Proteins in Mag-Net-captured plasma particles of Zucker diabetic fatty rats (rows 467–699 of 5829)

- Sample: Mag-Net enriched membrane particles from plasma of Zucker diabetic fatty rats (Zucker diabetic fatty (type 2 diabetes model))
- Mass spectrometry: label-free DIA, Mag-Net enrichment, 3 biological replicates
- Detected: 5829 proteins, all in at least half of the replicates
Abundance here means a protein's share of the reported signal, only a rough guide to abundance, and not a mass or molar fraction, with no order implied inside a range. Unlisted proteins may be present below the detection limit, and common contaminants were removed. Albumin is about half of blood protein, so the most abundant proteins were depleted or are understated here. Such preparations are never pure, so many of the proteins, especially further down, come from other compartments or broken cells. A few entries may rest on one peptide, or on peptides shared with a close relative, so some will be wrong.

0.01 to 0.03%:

| Symbol | Known location |
| --- | --- |
| AABR07011733.1 |  |
| AABR07044383.1 |  |
| Abracl |  |
| Acat1 | mitochondrion |
| Actr1a | cytoplasm and cytoskeleton |
| Add1 | cytoplasm and cytoskeleton |
| Add3 | cytoplasm and cytoskeleton |
| Adgre5 |  |
| Afm | secreted |
| Agt | secreted |
| Ak2 | mitochondrion |
| Ampd2 |  |
| Anp32a | nucleus and cytoplasm |
| Anxa2 | secreted and extracellular space |
| Ap3b1 |  |
| Ap3d1 |  |
| Ap3s1 |  |
| Apoc3 | secreted |
| Arap1 |  |
| Arf2 | Golgi |
| Arf5 | Golgi and cytoplasm |
| Arfgef2 | cytoplasm and membrane |
| Arhgap1 |  |
| Arhgef2 | cytoplasm and cytoskeleton |
| Arl8b | late endosome membrane and lysosome |
| Atp1a1 | cell membrane and basolateral cell membrane |
| Atp2c1 | Golgi |
| Atp5f1d | mitochondrion |
| Atp5pb | mitochondrion |
| Atp5pf | mitochondrion |
| Atp5po | mitochondrion |
| Bag6 | cytoplasm and cytosol |
| Bgn | secreted and extracellular space |
| Bzw1 |  |
| C8a |  |
| C8b | secreted and target cell membrane |
| Capn1 | cytoplasm and cell membrane |
| Capn5 |  |
| Capza1 | cytoplasm and cytoskeleton |
| Cass4 |  |
| Cct2 | cytoplasm |
| Cct4 | cytoplasm and melanosome |
| Cct5 | cytoplasm and cytoskeleton |
| Cct7 |  |
| Cd248 |  |
| Cd34 |  |
| Cd84 |  |
| Cdh17 | cell membrane |
| Ces1c | endoplasmic reticulum |
| Ckap5 |  |
| Clic4 | cytoplasm and cytoskeleton |
| Clint1 |  |
| Clip2 | cytoplasm and cytoskeleton |
| Cmtm3 |  |
| Cnst |  |
| Cog4 |  |
| Cog8 |  |
| Col18a1 |  |
| Copb2 | cytoplasm and cytosol |
| Cope |  |
| Copg1 | cytoplasm and cytosol |
| Cox5a | mitochondrion |
| Cr1l | membrane |
| Ctla2a |  |
| Ctps2 |  |
| Dctn1 | cytoplasm and cytoskeleton |
| Dctn2 | cytoplasm and cytoskeleton |
| Ddost | endoplasmic reticulum |
| Dkk3 |  |
| Dnajb2 |  |
| Dnm1l | cytoplasm and cytosol |
| Dnm2 | cytoplasm and cytoskeleton |
| Eef1a1 | cytoplasm and nucleus |
| Eef2 | cytoplasm and nucleus |
| Ehbp1l1 |  |
| Eif2ak4 | cytoplasm |
| Eif3b | cytoplasm and stress granule |
| Eif3d | cytoplasm |
| Eif3e | cytoplasm and nucleus |
| Eif3l |  |
| Eif5b | cytoplasm |
| Eml1 | cytoplasm and perinuclear region |
| ENSRNOG00000064086 |  |
| ENSRNOG00000064181 |  |
| ENSRNOG00000065283 |  |
| Etf1 | cytoplasm |
| Evi2b |  |
| Exoc3l4 |  |
| F12 | secreted |
| Fbxw17 |  |
| Fhl3 |  |
| Fhod1 |  |
| G6pdx | cytoplasm and cytosol |
| Gdi2 | cytoplasm and membrane |
| Glud1 | mitochondrion and endoplasmic reticulum |
| Gmpr |  |
| Gna13 | membrane and melanosome |
| Gnb1 |  |
| Gnb4 |  |
| Got2 | mitochondrion and cell membrane |
| Gpd2 | mitochondrion |
| Gpsm3 | cytoplasm |
| Gpx1 | cytoplasm and mitochondrion |
| Gsap |  |
| Gspt1 |  |
| Gstp1 | cytoplasm and mitochondrion |
| Gtpbp1 | cytoplasm |
| Gucy1b1 | cytoplasm |
| Hadhb | mitochondrion and endoplasmic reticulum |
| Hck | cytoplasmic vesicle and secretory vesicle |
| Hcls1 |  |
| Hgfac |  |
| Hpse | lysosome and secreted |
| Iars2 |  |
| Ilvbl |  |
| Inhca |  |
| Iqsec2 |  |
| Itga2 |  |
| Kars1 | cytoplasm and cytosol |
| Klkb1 | secreted |
| Kpnb1 | cytoplasm and nucleus |
| Krt8 | cytoplasm and nucleus |
| Lamp1 | lysosome and endosome membrane |
| Lat | cell membrane |
| Leg1 |  |
| Lims2 |  |
| Lipo1 |  |
| Lman2 |  |
| Lrp1 | cell membrane and membrane |
| Lrrc7 | cytoplasm and postsynaptic density |
| Lrrfip1 | nucleus and cytoplasm |
| Ltbp1 | secreted and extracellular space |
| Ly6c |  |
| Ly6g6c |  |
| Macf1 | cytoplasm and cytoskeleton |
| Mapk1 | cytoplasm and cytoskeleton |
| Mapk14 | cytoplasm and nucleus |
| Mapre1 | cytoplasm and cytoskeleton |
| Mavs | mitochondrion and peroxisome |
| Mbl1 | secreted |
| Mbl2 | secreted |
| Mob4 | cytoplasm and membrane |
| Msn | cell membrane and cytoplasm |
| Mtmr7 |  |
| Mtor | lysosome and endoplasmic reticulum |
| Mtr | cytoplasm |
| Mvp | cytoplasm and nucleus |
| Myadm | membrane |
| Myh14 |  |
| Nckap1 | cell membrane and cell projection |
| Nherf1 | cytoplasm and apical cell membrane |
| Nme1 | cytoplasm and nucleus |
| Nnt |  |
| Nucb2 | Golgi and endoplasmic reticulum |
| Opa1 | mitochondrion |
| Ostf1 | cytoplasm |
| Oxr1 | mitochondrion |
| Pcsk9 | cytoplasm and secreted |
| Pdcl3 | cytoplasm and perinuclear region |
| Pfkp | cytoplasm |
| Pla1a | secreted |
| Pls1 |  |
| Podxl | apical cell membrane and cell projection |
| Ppp2r1b |  |
| Prdx1 | cytoplasm |
| Prdx5 | mitochondrion and cytoplasm |
| Prg4 |  |
| Prkaca | cytoplasm and cell membrane |
| Prkar1a | cell membrane |
| Prkcq | cytoplasm and cell membrane |
| Psmc1 | cytoplasm and nucleus |
| Ptges3l |  |
| Ptpn12 |  |
| Ptprc | cell membrane and membrane raft |
| Pttg1ip | cell membrane and cytoplasm |
| Rab10 | cytoplasmic vesicle membrane and Golgi |
| Rab18 | endoplasmic reticulum and Golgi |
| Rab27a | membrane and melanosome |
| Rab37 |  |
| Rab8b | cell membrane and cytoplasmic vesicle |
| Rap1a | cell membrane and cytoplasm |
| Rap2b | recycling endosome membrane |
| Rbp4 | secreted |
| Reep5 | endoplasmic reticulum and sarcoplasmic reticulum membrane |
| Reln | secreted and extracellular space |
| RGD1560617 |  |
| RGD1561722 |  |
| Rgs18 | cytoplasm |
| Rhog |  |
| Rock2 | cytoplasm and cell membrane |
| Rpl15 | cytoplasm |
| Rpn1 | endoplasmic reticulum |
| Rras | cell membrane |
| RT1-Aw2 | membrane |
| Scarb2 | lysosome |
| Serpina3l | secreted |
| Serpina3m | secreted |
| Serpinb6a |  |
| Serpine2 | secreted and extracellular space |
| Sh3bgrl3 | cytoplasm and cytosol |
| Slc25a20 | mitochondrion |
| Slc25a24 |  |
| Slc44a2 | cell membrane and mitochondrion |
| Slc6a4 | cell membrane and endomembrane system |
| Snx4 |  |
| Spag9 |  |
| Sri |  |
| St13 | cytoplasm |
| Stk24 | cytoplasm and nucleus |
| Strn | cytoplasm and membrane |
| Stx7 | early endosome membrane |
| Taok3 | cytoplasm and cell membrane |
| Tap2 | endoplasmic reticulum |
| Tes | cytoplasm and cell junction |
| Tgfb1i1 | cell junction and focal adhesion |
| Tkt |  |
| Tmed2 | cytoplasmic vesicle membrane and cytoplasmic vesicle |
| Tmed9 | endoplasmic reticulum and Golgi |
| Tmx1 |  |
| Tnik |  |
| Tor3a | cytoplasm and endoplasmic reticulum |
| Tpi1 | cytoplasm |
| Tpm2 | cytoplasm and cytoskeleton |
| Tubb6 |  |
| Uba1 | cytoplasm and mitochondrion |
| Ubash3b |  |
| Uggt1 | endoplasmic reticulum |
| Uqcrc1 | mitochondrion |
| Uso1 | cytoplasm and cytosol |
| Usp15 | cytoplasm and nucleus |
| Usp9x |  |
| Vars1 |  |
| Wasf2 |  |